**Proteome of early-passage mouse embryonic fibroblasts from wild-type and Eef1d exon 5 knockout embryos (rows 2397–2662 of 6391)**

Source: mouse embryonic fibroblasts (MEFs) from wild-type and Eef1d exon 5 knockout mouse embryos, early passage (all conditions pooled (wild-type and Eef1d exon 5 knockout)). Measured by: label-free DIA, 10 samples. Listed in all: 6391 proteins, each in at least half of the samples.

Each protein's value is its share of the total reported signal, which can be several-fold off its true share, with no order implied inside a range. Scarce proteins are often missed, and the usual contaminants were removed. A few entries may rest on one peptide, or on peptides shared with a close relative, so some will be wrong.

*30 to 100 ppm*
* Aak1, AP2-associated protein kinase 1 [Q3UHJ0]
* Abcb10, ATP-binding cassette sub-family B member 10, mitochondrial [Q9JI39]
* Abcd3, ATP-binding cassette sub-family D member 3 [P55096]
* Adam9, Disintegrin and metalloproteinase domain-containing protein 9 [Q61072]
* Add1, Alpha-adducin [Q9QYC0]
* Agfg1, Arf-GAP domain and FG repeat-containing protein 1 [Q8K2K6]
* Aif1l, Allograft inflammatory factor 1-like [Q9EQX4]
* Ak5, Adenylate kinase isoenzyme 5 [Q920P5]
* Akap8, A-kinase anchor protein 8 [Q9DBR0]
* Amfr, E3 ubiquitin-protein ligase AMFR [Q9R049]
* Angptl2, Angiopoietin-related protein 2 [Q9R045]
* Arfgef2, Brefeldin A-inhibited guanine nucleotide-exchange protein 2 [A2A5R2]
* Arl6ip4, ADP-ribosylation factor-like protein 6-interacting protein 4 [Q9JM93]
* Armc10, Armadillo repeat-containing protein 10 [Q9D0L7]
* Atg3, Ubiquitin-like-conjugating enzyme ATG3 [Q9CPX6]
* Atp13a1, Endoplasmic reticulum transmembrane helix translocase [Q9EPE9]
* Atp6ap1, V-type proton ATPase subunit S1 [Q9R1Q9]
* Atp6v1d, V-type proton ATPase subunit D [P57746]
* Atxn2, Ataxin-2 [O70305]
* Bag5, BAG family molecular chaperone regulator 5 [Q8CI32]
* Bicra, BRD4-interacting chromatin-remodeling complex-associated protein [F8VPZ9]
* Brox, BRO1 domain-containing protein BROX [Q8K2Q7]
* Ca13, Carbonic anhydrase 13 [Q9D6N1]
* Cab39l, Calcium-binding protein 39-like [Q9DB16]
* Cant1, Soluble calcium-activated nucleotidase 1 [Q8VCF1]
* Carnmt1, Carnosine N-methyltransferase [Q80UY1]
* Casp8, Caspase-8 [O89110]
* Cbfb, Core-binding factor subunit beta [Q08024]
* Cbl, E3 ubiquitin-protein ligase CBL [P22682]
* Ccdc12, Coiled-coil domain-containing protein 12 [Q8R344]
* Ccna2, Cyclin-A2 [P51943]
* Cep55, Centrosomal protein of 55 kDa [Q8BT07]
* Champ1, Chromosome alignment-maintaining phosphoprotein 1 [Q8K327]
* Chmp7, Charged multivesicular body protein 7 [Q8R1T1]
* Chst14, Carbohydrate sulfotransferase 14 [Q80V53]
* Cisd1, CDGSH iron-sulfur domain-containing protein 1 [Q91WS0]
* Clip1, CAP-Gly domain-containing linker protein 1 [Q922J3]
* Cln5, Bis(monoacylglycero)phosphate synthase CLN5 [Q3UMW8]
* Cnpy4, Protein canopy homolog 4 [Q8BQ47]
* Cog5, Conserved oligomeric Golgi complex subunit 5 [Q8C0L8]
* Commd5, COMM domain-containing protein 5 [Q8R395]
* Cps1, Carbamoyl-phosphate synthase [ammonia], mitochondrial [Q8C196]
* Cpsf1, Cleavage and polyadenylation specificity factor subunit 1 [Q9EPU4]
* Cr1l, Complement component receptor 1-like protein [Q64735]
* Crnkl1, Crooked neck-like protein 1 [P63154]
* Cryab, Alpha-crystallin B chain [P23927]
* Ctps2, CTP synthase 2 [P70303]
* Ctsl, Procathepsin L [P06797]
* Cuedc2, CUE domain-containing protein 2 [Q9CXX9]
* Cul4a, Cullin-4A [Q3TCH7]
* Cul7, Cullin-7 [Q8VE73]
* Dbt, Lipoamide acyltransferase component of branched-chain alpha-keto acid dehydrogenase complex, mitochondrial [P53395]
* Ddx51, ATP-dependent RNA helicase DDX51 [Q6P9R1]
* Desi1, Desumoylating isopeptidase 1 [Q9CQT7]
* Dhcr24, Delta(24)-sterol reductase [Q8VCH6]
* Dhrs7, Dehydrogenase/reductase SDR family member 7 [Q9CXR1]
* Dhx30, ATP-dependent RNA helicase DHX30 [Q99PU8]
* Dip2b, Disco-interacting protein 2 homolog B [Q3UH60]
* Dnajc25, DnaJ homolog subfamily C member 25 [A2ALW5]
* Dohh, Deoxyhypusine hydroxylase [Q99LN9]
* Eea1, Early endosome antigen 1 [Q8BL66]
* Eif4e2, Eukaryotic translation initiation factor 4E type 2 [Q8BMB3]
* Emc10, ER membrane protein complex subunit 10 [Q3TAS6]
* Emc4, ER membrane protein complex subunit 4 [Q9CZX9]
* Eml4, Echinoderm microtubule-associated protein-like 4 [Q3UMY5]
* Emp3, Epithelial membrane protein 3 [O35912]
* Erg28, Ergosterol biosynthetic protein 28 homolog [Q9ERY9]
* Etv6, Transcription factor ETV6 [P97360]
* Exoc2, Exocyst complex component 2 [Q9D4H1]
* Exosc1, Exosome complex component CSL4 [Q9DAA6]
* Exosc6, Exosome complex component MTR3 [Q8BTW3]
* Exosc9, Exosome complex component RRP45 [Q9JHI7]
* Fads2, Acyl-CoA 6-desaturase [Q9Z0R9]
* Fam107b, Protein FAM107B [Q3TGF2]
* Farsa, Phenylalanine--tRNA ligase alpha subunit [Q8C0C7]
* Foxk2, Forkhead box protein K2 [Q3UCQ1]
* Fstl1, Follistatin-related protein 1 [Q62356]
* Fv4, Retrovirus-related Env polyprotein from Fv-4 locus [P11370]
* Fxr1, RNA-binding protein FXR1 [Q61584]
* G3bp2, Ras GTPase-activating protein-binding protein 2 [P97379]
* Gak, Cyclin-G-associated kinase [Q99KY4]
* Galnt17, Polypeptide N-acetylgalactosaminyltransferase 17 [Q7TT15]
* Get4, Golgi to ER traffic protein 4 homolog [Q9D1H7]
* Gla, Alpha-galactosidase A [P51569]
* Glb1, Beta-galactosidase [P23780]
* Gmds, GDP-mannose 4,6 dehydratase [Q8K0C9]
* Gnaq, Guanine nucleotide-binding protein G(q) subunit alpha [P21279]
* Golga7, Golgin subfamily A member 7 [Q91W53]
* Gopc, Golgi-associated PDZ and coiled-coil motif-containing protein [Q8BH60]
* Gtpbp1, GTP-binding protein 1 [O08582]
* Hagh, Hydroxyacylglutathione hydrolase, mitochondrial [Q99KB8]
* Hccs, Holocytochrome c-type synthase [P53702]
* Hdac2, Histone deacetylase 2 [P70288]
* Hdac6, Protein deacetylase HDAC6 [Q9Z2V5]
* Heatr5a, HEAT repeat-containing protein 5A [Q5PRF0]
* Hgh1, Protein HGH1 homolog [Q8C3I8]
* Hgsnat, Heparan-alpha-glucosaminide N-acetyltransferase [Q3UDW8]
* Hmgb3, High mobility group protein B3 [O54879]
* Hspa14, Heat shock 70 kDa protein 14 [Q99M31]
* Idh3g, Isocitrate dehydrogenase [NAD] subunit gamma 1, mitochondrial [P70404]
* Ier3ip1, Immediate early response 3-interacting protein 1 [Q9CR20]
* Igf1r, Insulin-like growth factor 1 receptor [Q60751]
* Iscu, Iron-sulfur cluster assembly enzyme ISCU [Q9D7P6]
* Ist1, IST1 homolog [Q9CX00]
* Itm2b, Integral membrane protein 2B [O89051]
* Ivd, Isovaleryl-CoA dehydrogenase, mitochondrial [Q9JHI5]
* Kctd5, BTB/POZ domain-containing protein KCTD5 [Q8VC57]
* Kdm3b, Lysine-specific demethylase 3B [Q6ZPY7]
* Kif15, Kinesin-like protein KIF15 [Q6P9L6]
* Kif1b, Kinesin-like protein KIF1B [Q60575]
* Kif22, Kinesin-like protein KIF22 [Q3V300]
* Klc2, Kinesin light chain 2 [O88448]
* Lama4, Laminin subunit alpha-4 [P97927]
* Lamtor3, Ragulator complex protein LAMTOR3 [O88653]
* Larp7, La-related protein 7 [Q05CL8]
* Lclat1, Lysocardiolipin acyltransferase 1 [Q3UN02]
* Lig3, DNA ligase 3 [P97386]
* LRWD1, Leucine-rich repeat and WD repeat-containing protein 1 [Q8BUI3]
* Ltn1, E3 ubiquitin-protein ligase listerin [Q6A009]
* Lyrm4, LYR motif-containing protein 4 [Q8K215]
* Lztfl1, Leucine zipper transcription factor-like protein 1 [Q9JHQ5]
* Maged1, Melanoma-associated antigen D1 [Q9QYH6]
* Map1lc3b, Microtubule-associated protein 1 light chain 3 beta [Q9CQV6]
* Map4k4, Mitogen-activated protein kinase kinase kinase kinase 4 [P97820]
* Me2, NAD-dependent malic enzyme, mitochondrial [Q99KE1]
* Med23, Mediator of RNA polymerase II transcription subunit 23 [Q80YQ2]
* Mest, Mesoderm-specific transcript protein [Q07646]
* Morf4l1, Mortality factor 4-like protein 1 [P60762]
* Mpi, Mannose-6-phosphate isomerase [Q924M7]
* Mrpl15, Large ribosomal subunit protein uL15m [Q9CPR5]
* Mrpl19, Large ribosomal subunit protein bL19m [Q9D338]
* Mrpl38, Large ribosomal subunit protein mL38 [Q8K2M0]
* Mrps17, Small ribosomal subunit protein uS17m [Q9CQE3]
* Mrps18a, Large ribosomal subunit protein mL66 [Q99N85]
* Mrps18b, Small ribosomal subunit protein mS40 [Q99N84]
* Mrps33, Small ribosomal subunit protein mS33 [Q9D2R8]
* Msmo1, Methylsterol monooxygenase 1 [Q9CRA4]
* Mtco2, Cytochrome c oxidase subunit 2 [P00405]
* Mtor, Serine/threonine-protein kinase mTOR [Q9JLN9]
* Mtx1, Metaxin-1 [P47802]
* Myd88, Myeloid differentiation primary response protein MyD88 [P22366]
* Myh11, Myosin-11 [O08638]
* Mylk, Myosin light chain kinase, smooth muscle [Q6PDN3]
* Myo9b, Unconventional myosin-IXb [Q9QY06]
* Ncs1, Neuronal calcium sensor 1 [Q8BNY6]
* Ndufaf7, Protein arginine methyltransferase NDUFAF7, mitochondrial [Q9CWG8]
* Ndufc2, NADH dehydrogenase [ubiquinone] 1 subunit C2 [Q9CQ54]
* Necap1, Adaptin ear-binding coat-associated protein 1 [Q9CR95]
* Necap2, Adaptin ear-binding coat-associated protein 2 [Q9D1J1]
* Nmt2, Glycylpeptide N-tetradecanoyltransferase 2 [O70311]
* Noc3l, Nucleolar complex protein 3 homolog [Q8VI84]
* Nol10, Nucleolar protein 10 [Q5RJG1]
* Nop53, Ribosome biogenesis protein NOP53 [Q8BK35]
* Nt5c2, Cytosolic purine 5'-nucleotidase [Q3V1L4]
* Numb, Protein numb homolog [Q9QZS3]
* Ocrl, Inositol polyphosphate 5-phosphatase OCRL [Q6NVF0]
* Osbpl11, Oxysterol-binding protein-related protein 11 [Q8CI95]
* Pak1ip1, p21-activated protein kinase-interacting protein 1 [Q9DCE5]
* Pam16, Mitochondrial import inner membrane translocase subunit TIM16 [Q9CQV1]
* Pcca, Propionyl-CoA carboxylase alpha chain, mitochondrial [Q91ZA3]
* Pccb, Propionyl-CoA carboxylase beta chain, mitochondrial [Q99MN9]
* Pdcl, Phosducin-like protein [Q9DBX2]
* Pde12, 2',5'-phosphodiesterase 12 [Q3TIU4]
* Pi4ka, Phosphatidylinositol 4-kinase alpha [E9Q3L2]
* Pih1d1, PIH1 domain-containing protein 1 [Q9CQJ2]
* Pkn1, Serine/threonine-protein kinase N1 [P70268]
* Plcg1, 1-phosphatidylinositol 4,5-bisphosphate phosphodiesterase gamma-1 [Q62077]
* Plpp1, Phospholipid phosphatase 1 [Q61469]
* Plrg1, Pleiotropic regulator 1 [Q922V4]
* Pold1, DNA polymerase delta catalytic subunit [P52431]
* Polr2a, DNA-directed RNA polymerase II subunit RPB1 [P08775]
* Polr3f, DNA-directed RNA polymerase III subunit RPC6 [Q921X6]
* Ppp1r9b, Neurabin-2 [Q6R891]
* Ppp3r1, Calcineurin subunit B type 1 [Q63810]
* Prmt3, Protein arginine N-methyltransferase 3 [Q922H1]
* Prpf38a, Pre-mRNA-splicing factor 38A [Q4FK66]
* Prrx1, Paired mesoderm homeobox protein 1 [P63013]
* Ptgr1, Prostaglandin reductase 1 [Q91YR9]
* Ptpn2, Tyrosine-protein phosphatase non-receptor type 2 [Q06180]
* Purb, Transcriptional regulator protein Pur-beta [O35295]
* Pwp1, Periodic tryptophan protein 1 homolog [Q99LL5]
* Pxdn, Peroxidasin homolog [Q3UQ28]
* Qtrt1, Queuine tRNA-ribosyltransferase catalytic subunit 1 [Q9JMA2]
* Rab12, Ras-related protein Rab-12 [P35283]
* Rabgap1, Rab GTPase-activating protein 1 [A2AWA9]
* Rabggta, Geranylgeranyl transferase type-2 subunit alpha [Q9JHK4]
* Rad23a, UV excision repair protein RAD23 homolog A [P54726]
* Ranbp10, Ran-binding protein 10 [Q6VN19]
* Rbm10
* Rbm12, RNA-binding protein 12 [Q8R4X3]
* Rbm5, RNA-binding protein 5 [Q91YE7]
* Rin1, Ras and Rab interactor 1 [Q921Q7]
* Riox2, Ribosomal oxygenase 2 [Q8CD15]
* Rnf126, E3 ubiquitin-protein ligase RNF126 [Q91YL2]
* Rpp38, Ribonuclease P protein subunit p38 [Q80UU2]
* Rps6ka4, Ribosomal protein S6 kinase alpha-4 [Q9Z2B9]
* Rsl24d1, Probable ribosome biogenesis protein RLP24 [Q99L28]
* Rtn3, Reticulon-3 [Q9ES97]
* Safb2, Scaffold attachment factor B2 [Q80YR5]
* Samd4a, Protein Smaug homolog 1 [Q8CBY1]
* Sap30bp, SAP30-binding protein [Q02614]
* Scaf1, Splicing factor, arginine/serine-rich 19 [Q5U4C3]
* Scarb2, Lysosome membrane protein 2 [O35114]
* Scyl1, N-terminal kinase-like protein [Q9EQC5]
* Sec23b, Protein transport protein Sec23B [Q9D662]
* Selenof, Selenoprotein F [Q9ERR7]
* Selenos, Selenoprotein S [Q9BCZ4]
* Senp3, Sentrin-specific protease 3 [Q9EP97]
* Sestd1, SEC14 domain and spectrin repeat-containing protein 1 [Q80UK0]
* Sh3bp1, SH3 domain-binding protein 1 [P55194]
* Slc11a2, Natural resistance-associated macrophage protein 2 [P49282]
* Slc16a1, Monocarboxylate transporter 1 [P53986]
* Slc25a10, Mitochondrial dicarboxylate carrier [Q9QZD8]
* Smndc1, Survival of motor neuron-related-splicing factor 30 [Q8BGT7]
* Smpd1, Sphingomyelin phosphodiesterase [Q04519]
* Smtn, Smoothelin [Q921U8]
* Snf8, Vacuolar-sorting protein SNF8 [Q9CZ28]
* Snx18, Sorting nexin-18 [Q91ZR2]
* Specc1, Cytospin-B [Q5SXY1]
* Spg21, Maspardin [Q9CQC8]
* Srrm1, Serine/arginine repetitive matrix protein 1 [Q52KI8]
* Srxn1, Sulfiredoxin-1 [Q9D975]
* Ssbp1, Single-stranded DNA-binding protein, mitochondrial [Q9CYR0]
* Stag2, Cohesin subunit SA-2 [O35638]
* Stx18, Syntaxin-18 [Q8VDS8]
* Stx5, Syntaxin-5 [Q8K1E0]
* Stxbp1, Syntaxin-binding protein 1 [O08599]
* Sumf1, Formylglycine-generating enzyme [Q8R0F3]
* Sumo1, Small ubiquitin-related modifier 1 [P63166]
* Syap1, Synapse-associated protein 1 [Q9D5V6]
* Tacc1, Transforming acidic coiled-coil-containing protein 1 [Q6Y685]
* Taf6l, TAF6-like RNA polymerase II p300/CBP-associated factor-associated factor 65 kDa subunit 6L [Q8R2K4]
* Tbl2, Transducin beta-like protein 2 [Q9R099]
* Tial1, Nucleolysin TIAR [P70318]
* Timm17b, Mitochondrial import inner membrane translocase subunit Tim17-B [Q9Z0V7]
* Timp3, Metalloproteinase inhibitor 3 [P39876]
* Tln2, Talin-2 [Q71LX4]
* Tmem160, Transmembrane protein 160 [Q9D938]
* Tmx2, Thioredoxin-related transmembrane protein 2 [Q9D710]
* Tnpo2, Transportin-2 [Q99LG2]
* Tns3, Tensin-3 [Q5SSZ5]
* Tollip, Toll-interacting protein [Q9QZ06]
* Topbp1, DNA topoisomerase 2-binding protein 1 [Q6ZQF0]
* Trhde, Thyrotropin-releasing hormone-degrading ectoenzyme [Q8K093]
* Trim32, E3 ubiquitin-protein ligase TRIM32 [Q8CH72]
* Tsr1, Pre-rRNA-processing protein TSR1 homolog [Q5SWD9]
* Tubg1, Tubulin gamma-1 chain [P83887]
* Txnl4a, Thioredoxin-like protein 4A [P83877]
* Uba5, Ubiquitin-like modifier-activating enzyme 5 [Q8VE47]
* Ubap2, Ubiquitin-associated protein 2 [Q91VX2]
* Ubxn7, UBX domain-containing protein 7 [Q6P5G6]
* Uxt, Protein UXT [Q9WTZ0]
* Vps13c, Intermembrane lipid transfer protein VPS13C [Q8BX70]
* Vps35l, VPS35 endosomal protein-sorting factor-like [Q8BWQ6]
* Vwa8, von Willebrand factor A domain-containing protein 8 [Q8CC88]
* Wdr44, WD repeat-containing protein 44 [Q6NVE8]
* Wdr46, WD repeat-containing protein 46 [Q9Z0H1]
* Wdr74, WD repeat-containing protein 74 [Q8VCG3]
* Xpo4, Exportin-4 [Q9ESJ0]
* Xrcc1, DNA repair protein XRCC1 [Q60596]
* Yipf4, Protein YIPF4 [Q8C407]
* Ylpm1, YLP motif-containing protein 1 [Q9R0I7]
* Yrdc, Threonylcarbamoyl-AMP synthase [Q3U5F4]
* Zc3h15, Zinc finger CCCH domain-containing protein 15 [Q3TIV5]
* Zranb2, Zinc finger Ran-binding domain-containing protein 2 [Q9R020]
* Zswim8, Zinc finger SWIM domain-containing protein 8 [Q3UHH1]